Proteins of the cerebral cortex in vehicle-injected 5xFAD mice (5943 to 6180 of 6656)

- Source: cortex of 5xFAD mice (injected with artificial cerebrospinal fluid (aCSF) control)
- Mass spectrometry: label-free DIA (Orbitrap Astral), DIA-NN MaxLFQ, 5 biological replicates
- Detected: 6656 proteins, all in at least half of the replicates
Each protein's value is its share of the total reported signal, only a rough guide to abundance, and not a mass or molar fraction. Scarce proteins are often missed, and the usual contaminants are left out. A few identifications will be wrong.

Rank	Gene	Protein id	Name	Amount (ppm)	Detected in
5943	Myof	Q69ZN7	Myoferlin	2.9	5/5
5944	Cyth4	Q80YW0	Cytohesin-4	2.9	5/5
5945	Hdac6	Q9Z2V5	Protein deacetylase HDAC6	2.9	5/5
5946	BC004004	A0A3Q4EI31	cDNA sequence BC004004	2.9	5/5
5947	Cpne8	Q9DC53	Copine-8	2.9	5/5
5948	Rnf220	Q6PDX6	E3 ubiquitin-protein ligase Rnf220	2.9	5/5
5949	Sdf2	Q9DCT5	Stromal cell-derived factor 2	2.9	5/5
5950	Nmes1	Q810Q5	Normal mucosa of esophagus-specific gene 1 protein	2.9	4/5
5951	Snx32	Q80ZJ7	Sorting nexin-32	2.9	5/5
5952	Hs6st1	Q9QYK5	Heparan-sulfate 6-O-sulfotransferase 1	2.9	5/5
5953	Ergic2	Q9CR89	Endoplasmic reticulum-Golgi intermediate compartment protein 2	2.9	4/5
5954	Mad2l1	Q9Z1B5	Mitotic spindle assembly checkpoint protein MAD2A	2.9	4/5
5955	Gfpt1	P47856	Glutamine--fructose-6-phosphate aminotransferase [isomerizing] 1	2.9	5/5
5956	Slc41a1	Q8BJA2	Solute carrier family 41 member 1	2.9	5/5
5957	Tmem51	Q99LG1	Transmembrane protein 51	2.9	3/5
5958	Dennd4c	A6H8H2	DENN domain-containing protein 4C	2.9	5/5
5959	Ap5z1	Q3U829	AP-5 complex subunit zeta-1	2.9	5/5
5960	Cert1	Q9EQG9	Ceramide transfer protein	2.9	5/5
5961	Ddx5	Q61656	Probable ATP-dependent RNA helicase DDX5	2.9	5/5
5962	Lamc1	P02468	Laminin subunit gamma-1	2.9	5/5
5963	Zap70	P43404	Tyrosine-protein kinase ZAP-70	2.9	5/5
5964	Panx1	Q9JIP4	Pannexin-1	2.9	5/5
5965	Afdn	Q9QZQ1	Afadin	2.9	5/5
5966	Mul1	Q8VCM5	Mitochondrial ubiquitin ligase activator of NFKB 1	2.9	5/5
5967	Plcxd2	B2RXA1	PI-PLC X domain-containing protein 2	2.9	5/5
5968	Fam3a	Q9D8T0	Protein FAM3A	2.9	4/5
5969	Ccm2	Q8K2Y9	Cerebral cavernous malformations protein 2 homolog	2.9	5/5
5970	Mfsd3	Q5U419	Major facilitator superfamily domain-containing protein 3	2.9	5/5
5971	Lcat	P16301	Phosphatidylcholine-sterol acyltransferase	2.9	5/5
5972	Ldb3	Q9JKS4	LIM domain-binding protein 3	2.9	5/5
5973	Atp13a5	Q3TYU2	Probable cation-transporting ATPase 13A5	2.9	5/5
5974	B4galt1	P15535	Beta-1,4-galactosyltransferase 1	2.9	5/5
5975	Cav2	Q9WVC3	Caveolin-2	2.9	5/5
5976	Emilin2	Q8K482	EMILIN-2	2.9	5/5
5977	Mtmr3	Q8K296	Phosphatidylinositol-3,5-bisphosphate 3-phosphatase MTMR3	2.9	4/5
5978	Trpc4ap	Q9JLV2	Short transient receptor potential channel 4-associated protein	2.9	5/5
5979	Wdfy4	E9Q2M9	WD repeat- and FYVE domain-containing protein 4	2.9	5/5
5980	Slc38a2	Q8CFE6	Sodium-coupled neutral amino acid symporter 2	2.9	5/5
5981	Klc3	Q91W40	Kinesin light chain 3	2.9	4/5
5982	Mrpl40	Q9Z2Q5	Large ribosomal subunit protein mL40	2.9	5/5
5983	Eif3i	Q9QZD9	Eukaryotic translation initiation factor 3 subunit I	2.9	5/5
5984	Aebp1	Q640N1	Adipocyte enhancer-binding protein 1	2.9	4/5
5985	Polr2e	Q80UW8	DNA-directed RNA polymerases I, II, and III subunit RPABC1	2.9	5/5
5986	Rundc3b	Q6PDC0	RUN domain-containing protein 3B	2.8	4/5
5987	Gatad2b	Q8VHR5	Transcriptional repressor p66-beta	2.8	5/5
5988	Rxra	P28700	Retinoic acid receptor RXR-alpha	2.8	4/5
5989	Taf6	Q62311	Transcription initiation factor TFIID subunit 6	2.8	4/5
5990	Pnn	O35691	Pinin	2.8	4/5
5991	Dlgap1	Q9D415	Disks large-associated protein 1	2.8	4/5
5992	Znf609	Q8BZ47	Zinc finger protein 609	2.8	5/5
5993	Uqcc5	Q8C1Q6	Ubiquinol-cytochrome c reductase complex assembly factor 5	2.8	5/5
5994	Klhdc7a	A2APT9	Kelch domain-containing protein 7A	2.8	5/5
5995	Phf3	B2RQG2	PHD finger protein 3	2.8	4/5
5996	Bcas2	Q9D287	Pre-mRNA-splicing factor SPF27	2.8	4/5
5997	Ppm1k	Q8BXN7	Protein phosphatase Mn(2+)-dependent 1K	2.8	4/5
5998	Lmtk2	Q3TYD6	Serine/threonine-protein kinase LMTK2	2.8	4/5
5999	Nek9	Q8K1R7	Serine/threonine-protein kinase Nek9	2.8	5/5
6000	Cracd	Q5PR69	Capping protein-inhibiting regulator of actin dynamics	2.8	5/5
6001	B3galt6	Q91Z92	Beta-1,3-galactosyltransferase 6	2.8	4/5
6002	Cacna1b	O55017	Voltage-dependent N-type calcium channel subunit alpha-1B	2.8	5/5
6003	Pom121	Q8K3Z9	Nuclear envelope pore membrane protein POM 121	2.8	4/5
6004	Wdr11	Q8K1X1	WD repeat-containing protein 11	2.8	4/5
6005	Pnoc	Q64387	Prepronociceptin	2.8	5/5
6006	Tanc2	A2A690	Protein TANC2	2.8	5/5
6007	Mcat	Q8R3F5	Malonyl-CoA-acyl carrier protein transacylase, mitochondrial	2.8	5/5
6008	Ddx42	Q810A7	ATP-dependent RNA helicase DDX42	2.8	4/5
6009	Tmed1	Q3V009	Transmembrane emp24 domain-containing protein 1	2.8	5/5
6010	Ddx3x	Q62167	ATP-dependent RNA helicase DDX3X	2.8	5/5
6011	Taf4	A0A2I3BPN6	TATA-box binding protein associated factor 4	2.8	5/5
6012	Pak6	Q3ULB5	Serine/threonine-protein kinase PAK 6	2.8	4/5
6013	Cyp2u1	Q9CX98	Cytochrome P450 2U1	2.8	5/5
6014	Als2	Q920R0	Alsin	2.8	4/5
6015	Scyl3	Q9DBQ7	Protein-associating with the carboxyl-terminal domain of ezrin	2.8	4/5
6016	Akr1b8	P45377	Aldose reductase-related protein 2	2.8	3/5
6017	Frmpd3	A0A140LIW3	FERM and PDZ domain containing 3	2.8	4/5
6018	Rbm22	Q8BHS3	Pre-mRNA-splicing factor RBM22	2.8	4/5
6019	Kcnk4	O88454	Potassium channel subfamily K member 4	2.8	5/5
6020	Smarcd2	Q99JR8	SWI/SNF-related matrix-associated actin-dependent regulator of chromatin subfamily D member 2	2.8	5/5
6021	Haao	Q78JT3	3-hydroxyanthranilate 3,4-dioxygenase	2.8	5/5
6022	Med29	Q9DB91	Mediator of RNA polymerase II transcription subunit 29	2.8	5/5
6023	Kif3a	P28741	Kinesin-like protein KIF3A	2.8	5/5
6024	Cox18	Q8VC74	Cytochrome c oxidase assembly protein COX18, mitochondrial	2.8	4/5
6025	Mbl2	P41317	Mannose-binding protein C	2.8	4/5
6026	Tph2	Q8CGV2	Tryptophan 5-hydroxylase 2	2.7	5/5
6027	Trim24	Q64127	Transcription intermediary factor 1-alpha	2.7	5/5
6028	Gemin6	Q9CX53	Gem-associated protein 6	2.7	5/5
6029	Ttc3	O88196	E3 ubiquitin-protein ligase TTC3	2.7	5/5
6030	Sipa1l3	G3X9J0	Signal-induced proliferation-associated 1-like protein 3	2.7	5/5
6031	Tmcc1	Q69ZZ6	Transmembrane and coiled-coil domains protein 1	2.7	5/5
6032	Sardh	Q99LB7	Sarcosine dehydrogenase, mitochondrial	2.7	5/5
6033	Osbpl8	B9EJ86	Oxysterol-binding protein-related protein 8	2.7	5/5
6034	Stxbp4	Q9WV89	Syntaxin-binding protein 4	2.7	4/5
6035	Cttnbp2nl	Q99LJ0	CTTNBP2 N-terminal-like protein	2.7	5/5
6036	Stim2	P83093	Stromal interaction molecule 2	2.7	5/5
6037	Peak1	Q69Z38	Inactive tyrosine-protein kinase PEAK1	2.7	5/5
6038	Bmp2k	Q91Z96	BMP-2-inducible protein kinase	2.7	5/5
6039	Zdhhc9	P59268	Palmitoyltransferase ZDHHC9	2.7	3/5
6040	Rrm1	P07742	Ribonucleoside-diphosphate reductase large subunit	2.7	5/5
6041	Pyhin1	Q8BV49	Pyrin and HIN domain-containing protein 1	2.7	3/5
6042	Gnpnat1	Q9JK38	Glucosamine 6-phosphate N-acetyltransferase	2.7	5/5
6043	Pygo2	Q80V76	Pygopus 2	2.7	4/5
6044	Slc12a6	Q924N4	Solute carrier family 12 member 6	2.7	4/5
6045	Olfml3	Q8BK62	Olfactomedin-like protein 3	2.7	4/5
6046	Rnf7	Q9WTZ1	RING-box protein 2	2.7	5/5
6047	Bet1	O35623	BET1 homolog	2.7	5/5
6048	Eln	P54320	Elastin	2.7	5/5
6049	Mtmr7	Q9Z2C9	Phosphatidylinositol-3-phosphate phosphatase MTMR7	2.7	5/5
6050	Srpk2	O54781	SRSF protein kinase 2	2.7	5/5
6051	Chst10	Q6PGK7	Carbohydrate sulfotransferase 10	2.7	4/5
6052	Kcnh1	Q60603	Voltage-gated delayed rectifier potassium channel KCNH1	2.7	5/5
6053	Ccdc136	Q3TVA9	Coiled-coil domain-containing protein 136	2.7	5/5
6054	Trappc11	B2RXC1	Trafficking protein particle complex subunit 11	2.7	5/5
6055	Tmem201	A2A8U2	Transmembrane protein 201	2.7	5/5
6056	Uvrag	Q8K245	UV radiation resistance-associated protein	2.7	4/5
6057	Raly	Q64012	RNA-binding protein Raly	2.7	5/5
6058	Pcf11	G3X9Z4	Pre-mRNA cleavage complex 2 protein Pcf11	2.7	4/5
6059	Ppie	Q9QZH3	Peptidyl-prolyl cis-trans isomerase E	2.7	4/5
6060	Fez1	Q8K0X8	Fasciculation and elongation protein zeta-1	2.7	5/5
6061	Kpna4	O35343	Importin subunit alpha-3	2.7	5/5
6062	Pm20d2	A3KG59	Xaa-Arg dipeptidase	2.7	5/5
6063	Robo1	O89026	Roundabout homolog 1	2.7	5/5
6064	Arfrp1	Q8BXL7	ADP-ribosylation factor-related protein 1	2.7	5/5
6065	Alkbh7	Q9D6Z0	Alpha-ketoglutarate-dependent dioxygenase alkB homolog 7, mitochondrial	2.7	5/5
6066	Igkv1-135	A0A0B4J1H7	Immunoglobulin kappa variable 1-135	2.7	5/5
6067	Adar	Q99MU3	Double-stranded RNA-specific adenosine deaminase	2.7	5/5
6068	Zfyve27	Q3TXX3	Protrudin	2.7	5/5
6069	Sidt2	Q8CIF6	SID1 transmembrane family member 2	2.7	5/5
6070	Gid8	Q9D7M1	Glucose-induced degradation protein 8 homolog	2.6	5/5
6071	Faxc	Q3UMF9	Failed axon connections homolog	2.6	4/5
6072	Cdh19	E9Q3A7	Cadherin 19, type 2	2.6	5/5
6073	Rnf146	Q9CZW6	E3 ubiquitin-protein ligase RNF146	2.6	5/5
6074	Aspscr1	Q8VBT9	Tether containing UBX domain for GLUT4	2.6	5/5
6075	Alox5ap	P30355	Arachidonate 5-lipoxygenase-activating protein	2.6	4/5
6076	Sun2	Q8BJS4	SUN domain-containing protein 2	2.6	5/5
6077	Gvin1	Q80SU7	Interferon-induced very large GTPase 1	2.6	5/5
6078	H1-0	P10922	Histone H1.0	2.6	5/5
6079	Man2c1	Q91W89	Alpha-mannosidase 2C1	2.6	5/5
6080	Dscaml1	Q4VA61	Cell adhesion molecule DSCAML1	2.6	5/5
6081	Nipal4	Q8BZF2	Magnesium transporter NIPA4	2.6	5/5
6082	Gnl1	P36916	Guanine nucleotide-binding protein-like 1	2.6	5/5
6083	C2cd2	E9Q3C1	C2 domain-containing protein 2	2.6	5/5
6084	Spock2	Q9ER58	Testican-2	2.6	5/5
6085	Rasal2	D3YUS5	RAS protein activator like 2	2.6	5/5
6086	Fastkd2	Q922E6	FAST kinase domain-containing protein 2, mitochondrial	2.6	5/5
6087	Chd4	Q6PDQ2	Chromodomain-helicase-DNA-binding protein 4	2.6	5/5
6088	Crp	P14847	C-reactive protein	2.6	4/5
6089	Apba1	B2RUJ5	Amyloid-beta A4 precursor protein-binding family A member 1	2.6	5/5
6090	Tiam1	Q60610	Rho guanine nucleotide exchange factor TIAM1	2.6	5/5
6091	Mindy3	Q9CV28	Ubiquitin carboxyl-terminal hydrolase MINDY-3	2.6	5/5
6092	Shisa6	Q3UH99	Protein shisa-6	2.6	5/5
6093	Cyp4v2	Q9DBW0	Cytochrome P450 4V2	2.6	5/5
6094	Myo1e	E9Q634	Unconventional myosin-Ie	2.6	4/5
6095	Zdhhc14	Q8BQQ1	Palmitoyltransferase ZDHHC14	2.6	5/5
6096	Snx29	Q9D3S3	Sorting nexin-29	2.6	3/5
6097	Scaf1	Q5U4C3	Splicing factor, arginine/serine-rich 19	2.6	5/5
6098	Nadk	P58058	NAD kinase	2.6	5/5
6099	Adprm	Q99KS6	Manganese-dependent ADP-ribose/CDP-alcohol diphosphatase	2.6	5/5
6100	Pcm1	Q9R0L6	Pericentriolar material 1 protein	2.6	5/5
6101	Dhrsx	Q8VBZ0	Polyprenol dehydrogenase	2.6	4/5
6102	Inhca	Q9DBD0	Inhibitor of carbonic anhydrase	2.6	5/5
6103	Cbx5	Q61686	Chromobox protein homolog 5	2.5	5/5
6104	Ccdc134	Q8C7V8	Coiled-coil domain-containing protein 134	2.5	3/5
6105	Tbl1x	Q9QXE7	F-box-like/WD repeat-containing protein TBL1X	2.5	4/5
6106	Crh	Q8CIT0	Corticoliberin	2.5	4/5
6107	Tbc1d8	Q9Z1A9	TBC1 domain family member 8	2.5	4/5
6108	Stat2	Q9WVL2	Signal transducer and activator of transcription 2	2.5	5/5
6109	Alkbh3	Q8K1E6	Alpha-ketoglutarate-dependent dioxygenase alkB homolog 3	2.5	5/5
6110	Pqbp1	Q91VJ5	Polyglutamine-binding protein 1	2.5	4/5
6111	Ubl5	Q9EPV8	Ubiquitin-like protein 5	2.5	4/5
6112	Rnf2	Q9CQJ4	E3 ubiquitin-protein ligase RING2	2.5	4/5
6113	Vps18	Q8R307	Vacuolar protein sorting-associated protein 18 homolog	2.5	5/5
6114	Nid2	O88322	Nidogen-2	2.5	5/5
6115	Wwp1	Q8BZZ3	NEDD4-like E3 ubiquitin-protein ligase WWP1	2.5	4/5
6116	E9Q0B3	E9Q0B3	Uncharacterized membrane protein C3orf80 homolog	2.5	5/5
6117	Yipf6	Q8BR70	Protein YIPF6	2.5	4/5
6118	Ahsg	P29699	Alpha-2-HS-glycoprotein	2.5	5/5
6119	Hspa1l	P16627	Heat shock 70 kDa protein 1-like	2.5	5/5
6120	Ampd2	Q9DBT5	AMP deaminase 2	2.5	5/5
6121	Jund	P15066	Transcription factor JunD	2.5	5/5
6122	Nsmf	Q99NF2	NMDA receptor synaptonuclear signaling and neuronal migration factor	2.5	5/5
6123	Tut4	B2RX14	Terminal uridylyltransferase 4	2.5	5/5
6124	Lgals9	O08573	Galectin-9	2.5	5/5
6125	Oxnad1	Q8VE38	Oxidoreductase NAD-binding domain-containing protein 1	2.5	5/5
6126	Zfyve26	Q5DU37	Zinc finger FYVE domain-containing protein 26	2.5	4/5
6127	Scn7a	B1AYL1	Sodium channel protein type 7 subunit alpha	2.5	4/5
6128	Gpr137b	Q8BNQ3	Integral membrane protein GPR137B	2.5	4/5
6129	Rerg	Q8R367	Ras-related and estrogen-regulated growth inhibitor	2.5	5/5
6130	Dus3l	Q91XI1	tRNA-dihydrouridine(47) synthase [NAD(P)(+)]-like	2.5	5/5
6131	Rftn1	Q6A0D4	Raftlin	2.5	5/5
6132	Polr3f	Q921X6	DNA-directed RNA polymerase III subunit RPC6	2.5	5/5
6133	Unc93b1	Q8VCW4	Protein unc-93 homolog B1	2.5	5/5
6134	Lbh	Q9CX60	Protein LBH	2.5	5/5
6135	Mettl15	Q9DCL4	12S rRNA N(4)-cytidine methyltransferase METTL15	2.4	4/5
6136	Rpia	P47968	Ribose-5-phosphate isomerase	2.4	5/5
6137	Sft2d3	Q9CSV6	Vesicle transport protein SFT2C	2.4	4/5
6138	Nup107	Q8BH74	Nuclear pore complex protein Nup107	2.4	5/5
6139	Nck2	O55033	Cytoplasmic protein NCK2	2.4	4/5
6140	Pnkd	Q69ZP3	Probable thioesterase PNKD	2.4	5/5
6141	Npy5r	O70342	Neuropeptide Y receptor type 5	2.4	5/5
6142	Abcb1b	P06795	ATP-dependent translocase ABCB1	2.4	5/5
6143	Mical3	Q8CJ19	[F-actin]-monooxygenase MICAL3	2.4	5/5
6144	Igkv2-137	A0A0B4J1H6	Immunoglobulin kappa chain variable 2-137	2.4	3/5
6145	Gan	Q8CA72	Gigaxonin	2.4	5/5
6146	Arhgap31	A6X8Z5	Rho GTPase-activating protein 31	2.4	5/5
6147	Hmgn3	Q9DCB1	High mobility group nucleosome-binding domain-containing protein 3	2.4	5/5
6148	Meig1	Q61845	Meiosis-expressed gene 1 protein	2.4	5/5
6149	Prpf3	Q922U1	U4/U6 small nuclear ribonucleoprotein Prp3	2.4	4/5
6150	Otud4	B2RRE7	OTU domain-containing protein 4	2.4	4/5
6151	Gcc2	Q8CHG3	GRIP and coiled-coil domain-containing protein 2	2.4	4/5
6152	Sh3bp2	Q06649	SH3 domain-binding protein 2	2.4	5/5
6153	Atp9b	P98195	Probable phospholipid-transporting ATPase IIB	2.4	4/5
6154	Syt6	Q9R0N8	Synaptotagmin-6	2.4	4/5
6155	Dctn4	Q8CBY8	Dynactin subunit 4	2.4	5/5
6156	D2hgdh	Q8CIM3	D-2-hydroxyglutarate dehydrogenase, mitochondrial	2.4	4/5
6157	Tmem8b	B1AWJ4	Transmembrane protein 8B	2.4	4/5
6158	Ighv1-42	A0A075B5V6	Immunoglobulin heavy variable V1-42	2.4	5/5
6159	Grk5	Q8VEB1	G protein-coupled receptor kinase 5	2.4	4/5
6160	Slc43a3	A2AVZ9	Equilibrative nucleobase transporter 1	2.4	3/5
6161	Arg2	O08691	Arginase-2, mitochondrial	2.4	4/5
6162	Grin2a	P35436	Glutamate receptor ionotropic, NMDA 2A	2.4	5/5
6163	Hapln3	Q80WM5	Hyaluronan and proteoglycan link protein 3	2.4	3/5
6164	Hcfc2	Q9D968	Host cell factor 2	2.4	4/5
6165	Lmnb1	P14733	Lamin-B1	2.4	3/5
6166	Eif3d	O70194	Eukaryotic translation initiation factor 3 subunit D	2.4	5/5
6167	Otud5	Q3U2S4	OTU domain-containing protein 5	2.4	5/5
6168	Nrp1	P97333	Neuropilin-1	2.4	5/5
6169	Zfand5	O88878	AN1-type zinc finger protein 5	2.4	5/5
6170	Tle3	Q08122	Transducin-like enhancer protein 3	2.4	5/5
6171	Lig1	P37913	DNA ligase 1	2.4	4/5
6172	Lrrtm4	Q80XG9	Leucine-rich repeat transmembrane neuronal protein 4	2.4	5/5
6173	Ehhadh	Q9DBM2	Peroxisomal bifunctional enzyme	2.4	5/5
6174	Dzip3	Q7TPV2	E3 ubiquitin-protein ligase DZIP3	2.4	5/5
6175	Purb	O35295	Transcriptional regulator protein Pur-beta	2.3	5/5
6176	Kctd3	Q8BFX3	BTB/POZ domain-containing protein KCTD3	2.3	4/5
6177	Coch	Q62507	Cochlin	2.3	4/5
6178	Bcl9l	Q67FY2	B-cell CLL/lymphoma 9-like protein	2.3	5/5
6179	Plbd1	Q8VCI0	Phospholipase B-like 1	2.3	4/5
6180	Pum2	Q80U58	Pumilio homolog 2	2.3	5/5